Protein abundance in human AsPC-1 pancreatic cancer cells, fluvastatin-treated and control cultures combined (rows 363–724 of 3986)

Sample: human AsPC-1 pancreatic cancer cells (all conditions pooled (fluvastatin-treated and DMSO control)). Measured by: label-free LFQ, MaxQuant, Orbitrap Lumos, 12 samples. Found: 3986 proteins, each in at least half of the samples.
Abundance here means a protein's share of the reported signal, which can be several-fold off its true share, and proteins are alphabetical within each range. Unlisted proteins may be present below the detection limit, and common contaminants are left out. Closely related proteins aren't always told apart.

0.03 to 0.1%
gene	accession
ABCE1	P61221
ABHD14B	Q96IU4
ACAT1	P24752
ACO1	P21399
ACO2	Q99798
ACTR1A	P61163
ADH5	P11766
ADSS2	P30520
AIMP1	Q12904
AIMP2	Q13155
AK1	P00568
AK2	P54819
ALDH1A1	P00352
ALDH9A1	P49189
ALYREF	Q86V81
ANP32A	P39687
ANP32B	Q92688
ANXA7	P20073
APEX1	P27695
ARCN1	P48444
ARF1	P84077
ARHGAP1	Q07960
ARPC3	O15145
ARPC4	P59998
ARRB1	P49407
ATP1A1	P05023
BLVRB	P30043
BPNT1	O95861
CALM3/CALM2/CALM1	P0DP25
CAPN2	P17655
CAPZA1	P52907
CAPZA2	P47755
CMPK1	P30085
COPB2	P35606
CORO1C	Q9ULV4
CRYZ	Q08257
CTNNA1	P35221
CTSB	P07858
CTSD	P07339
DBNL	Q9UJU6
DDX1	Q92499
DDX17	Q92841
DDX3X/DDX3Y	O00571
DHX15	O43143
DIAPH1	O60610
DLD	P09622
DNM1L	O00429
DNM2	P50570
DSG2	Q14126
DSP	P15924
DYNLL1	P63167
ECH1	Q13011
EFHD2	Q96C19
EFTUD2	Q15029
EIF2S1	P05198
EIF3C/EIF3CL	Q99613
EIF3D	O15371
EIF3E	P60228
EIF3F	O00303
EIF3L	Q9Y262
EIF3M	Q7L2H7
EIF4A3	P38919
EIF4B	P23588
EIF4H	Q15056
EIF5B	O60841
EML4	Q9HC35
EPB41L1	Q9H4G0
ERO1A	Q96HE7
ESD	P10768
ESYT1	Q9BSJ8
ETF1	P62495
ETFB	P38117
FARSB	Q9NSD9
FDPS	P14324
FEN1	P39748
FERMT1	Q9BQL6
FUBP1	Q96AE4
G3BP1	Q13283
GALE	Q14376
GFPT1	Q06210
GMPS	P49915
GNB2	P62879
GOT2	P00505
GSTK1	Q9Y2Q3
H1-5	P16401
HADH	Q16836
HADHA	P40939
HARS1	P12081
HDLBP	Q00341
HIBADH	P31937
HMGA1	P17096
HMGB2	P26583
HNRNPAB	Q99729
HNRNPDL	O14979
HSD17B4	P51659
HSP90AB2P	Q58FF8
IARS2	Q9NSE4
IL18	Q14116
ILF2	Q12905
ITGB4	P16144
JUP	P14923
KIF5B	P33176
KTN1	Q86UP2
LGALS1	P09382
LIMA1	Q9UHB6
LMNB1	P20700
MAPRE1	Q15691
MARS1	P56192
MTAP	Q13126
MTMR14	Q8NCE2
MYH14	Q7Z406
MYL12B/MYL12A	O14950
NACA	E9PAV3
NAMPT	P43490
NAP1L1	P55209
NAP1L4	Q99733
NIBAN2	Q96TA1
NME1	P15531
NPEPPS	P55786
NSUN2	Q08J23
NUMA1	Q14980
OGDH	Q02218
OTUB1	Q96FW1
PAFAH1B2	P68402
PAK2	Q13177
PAPSS2	O95340
PARP4	Q9UKK3
PCBD1	P61457
PDLIM5	Q96HC4
PDXDC1	Q6P996
PFAS	O15067
PGM1	P36871
PLCB3	Q01970
PLS1	Q14651
PNP	P00491
POR	P16435
PRKCSH	P14314
PRMT1	Q99873
PRPF8	Q6P2Q9
PSMA2	P25787
PSMB1	P20618
PSMB2	P49721
PSMB3	P49720
PSMB5	P28074
PSMB6	P28072
PSMC2	P35998
PSMC3	P17980
PSMC4	P43686
PSMC5	P62195
PSMC6	P62333
PSMD1	Q99460
PSMD13	Q9UNM6
PSMD2	Q13200
PTMA	P06454
PTPN11	Q06124
PUF60	Q9UHX1
QARS1	P47897
RAB11B	Q15907
RALY	Q9UKM9
RANBP1	P43487
RBBP4	Q09028
RBM3	P98179
RHOA	P61586
ROCK2	O75116
RPL11	P62913
RPL12	P30050
RPL13A	P40429
RPL18A	Q02543
RPL21	P46778
RPL23A	P62750
RPL24	P83731
RPL26/RPL26L1	P61254
RPL27	P61353
RPL27A	P46776
RPL32	P62910
RPL8	P62917
RPN1	P04843
RPN2	P04844
RPS10	P46783
RPS11	P62280
RPS15	P62841
RPS20	P60866
RPS21	P63220
RPS24	P62847
RPS25	P62851
RPS27	P42677
RPS9	P46781
RRBP1	Q9P2E9
RTN4	Q9NQC3
RUVBL1	Q9Y265
RUVBL2	Q9Y230
SEPTIN7	Q16181
SERPINB6	P35237
SF3B1	O75533
SF3B2	Q13435
SGTA	O43765
SLK	Q9H2G2
SNRPD1	P62314
SNRPD2	P62316
SNRPD3	P62318
SPR	P35270
SRRM2	Q9UQ35
SRSF3	P84103
SSBP1	Q04837
STRAP	Q9Y3F4
SUB1	P53999
TBCA	O75347
TJP2	Q9UDY2
TMPO	P42166
TMSB10	P63313
TPM3	P06753
TPR	P12270
TRIM28	Q13263
TXNDC5	Q8NBS9
UBA6	A0AVT1
UBE2V1	Q13404
UGGT1	Q9NYU2
USP5	P45974
USP7	Q93009
VARS1	P26640
VASP	P50552
VAT1	Q99536
WARS1	P23381
XPNPEP1	Q9NQW7
YARS1	P54577
YBX1	P67809
YWHAH	Q04917

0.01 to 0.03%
symbol	protein_id
ABHD11	Q8NFV4
ACSL4	O60488
ADI1	Q9BV57
AHSA1	O95433
AKAP12	Q02952
AKR1A1	P14550
ALDH3A2	P51648
AP1B1	Q10567
APEH	P13798
ARPC5	O15511
ATP6V1A	P38606
BCAP31	P51572
BOLA2	Q9H3K6
BTF3	P20290
BUB3	O43684
CCAR2	Q8N163
CDC37	Q16543
CDC42	P60953
CHD4	Q14839
CHMP4B	Q9H444
CKAP5	Q14008
CKMT1A	P12532
CMBL	Q96DG6
CSNK2A1/CSNK2A3	P68400
CTNND1	O60716
CYB5B	O43169
CYRIB	Q9NUQ9
DDOST	P39656
DDT/DDTL	P30046
DDX46	Q7L014
DPP3	Q9NY33
DPP4	P27487
ECI1	P42126
EGFR	P00533
EIF3I	Q13347
EIF5	P55010
ELOB	Q15370
EPHX1	P07099
FAM120A	Q9NZB2
FARSA	Q9Y285
FLII	Q13045
FUS	P35637
GDI1	P31150
GLOD4	Q9HC38
GNPDA1	P46926
H2AX/H2AC1	P16104
HNRNPH3	P31942
HNRNPUL1	Q9BUJ2
HSD17B10	Q99714
HSD17B12	Q53GQ0
IDE	P14735
INF2	Q27J81
ITPA	Q9BY32
KHDRBS1	Q07666
LGALS2	P05162
LMO7	Q8WWI1
LYPLA1	O75608
MAP4	P27816
MAT2B	Q9NZL9
MCCC2	Q9HCC0
MCM4	P33991
MSN	P26038
NARS1	O43776
NASP	P49321
NAXE	Q8NCW5
NHERF1	O14745
NIT2	Q9NQR4
NSFL1C	Q9UNZ2
NUDC	Q9Y266
NUDT21	O43809
PC	P11498
PCMT1	P22061
PFKL	P17858
PHB1	P35232
PLOD3	O60568
PPA2	Q9H2U2
PPM1G	O15355
PPP2CB	P62714
PRPS1	P60891
PSAP	P07602
PSMA3	P25788
PSMB4	P28070
PSMC1	P62191
PSMD11	O00231
PSMD14	O00487
PSMD3	O43242
PSMD5	Q16401
RAB6A	P20340
RAB7A	P51149
RASAL2	Q9UJF2
RBMX	P38159
RPL19	P84098
RPL28	P46779
RPL29	P47914
RPL36	Q9Y3U8
RPS23	P62266
RPS26/RPS26P11	P62854
RPS28	P62857
RRM1	P23921
RSL1D1	O76021
RTCB	Q9Y3I0
SBDS	Q9Y3A5
SEC23A	Q15436
SENP3	Q9H4L4
SEPTIN11	Q9NVA2
SF3A1	Q15459
SF3A3	Q12874
SLIRP	Q9GZT3
SMC3	Q9UQE7
SMS	P52788
SNRPE	P62304
SNRPN/SNRPB	P63162
SRP14	P37108
SRSF1	Q07955
SRSF9	Q13242
ST13/ST13P5/ST13P4	P50502
STK39	Q9UEW8
STMN1	P16949
SUCLG2	Q96I99
TKFC	Q3LXA3
TMOD3	Q9NYL9
TNPO1	Q92973
TSN	Q15631
TST	Q16762
TWF1	Q12792
TWF2	Q6IBS0
TXNDC17	Q9BRA2
UBA2	Q9UBT2
UBE2I	P63279
UBE2L3	P68036
UGP2	Q16851
UPF1	Q92900
USP14	P54578
VPS29	Q9UBQ0
WDR45	Q9Y484